Syce1l (Synaptonemal complex central element protein 1-like), Mus musculus

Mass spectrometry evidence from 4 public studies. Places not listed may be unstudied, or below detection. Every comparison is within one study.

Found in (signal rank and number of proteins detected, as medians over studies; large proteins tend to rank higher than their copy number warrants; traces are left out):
• round spermatids: rank 1700 of 6100 (2 studies, 1700 to 1800)
• testis: rank 5400 of 8400 (1 study)

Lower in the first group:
• NHWD870 (4 mg/kg, 3 weeks) vs untreated [testis of six-week-old male C57 mice]: 1.4× (n=3)